# aak-2 5'-AMP-activated protein kinase catalytic subunit alpha-2, Caenorhabditis elegans

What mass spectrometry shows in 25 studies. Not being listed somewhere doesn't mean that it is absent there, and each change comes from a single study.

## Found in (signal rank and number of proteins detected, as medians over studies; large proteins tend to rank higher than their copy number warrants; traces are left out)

* dauer larva — no. 1000 of 3100 (1 study)
* young adult — no. 1500 of 5200 (2 studies, 1300 to 1700)
* L4 larva — no. 1800 of 6000 (1 study)
* gravid adult — no. 1400 of 3400 (1 study)
* whole animal — no. 1700 of 4700 (4 studies, 1300 to 2200)
* larva — no. 1500 of 3300 (1 study)
* whole organism — no. 1900 of 4100 (6 studies, 680 to 3000)
* whole body — no. 2600 of 5100 (7 studies, 1000 to 2900)

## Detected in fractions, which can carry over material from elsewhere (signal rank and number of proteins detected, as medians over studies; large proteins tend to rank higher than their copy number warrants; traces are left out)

* L4 larva, mitochondria — no. 650 of 5900 (1 study)
* whole-animal lysate, insoluble fraction — no. 770 of 2700 (1 study)
* whole-animal lysate, soluble fraction — no. 1100 of 4000 (1 study)

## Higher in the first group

* insoluble protein aggregates from Caenorhabditis elegans; day 6 vs day 0, wild type: 1.7× (n=3)

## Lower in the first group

* single whole adult Caenorhabditis elegans worms; adult day 10 vs adult day 5: 1.6× (n=10)
* whole daf-2(e1370) mutant Caenorhabditis elegans larvae; L3 larvae (exiting dauer) vs dauer larvae: 3× (n=3)

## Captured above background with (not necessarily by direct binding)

* streptavidin pull-downs from young adult Caenorhabditis elegans with transgenes expressed in body wall muscle; UNC-45-miniTurbo proximity labelling vs UNC-45-FLAG negative control: quantified only in UNC-45 miniTurbo (n=5)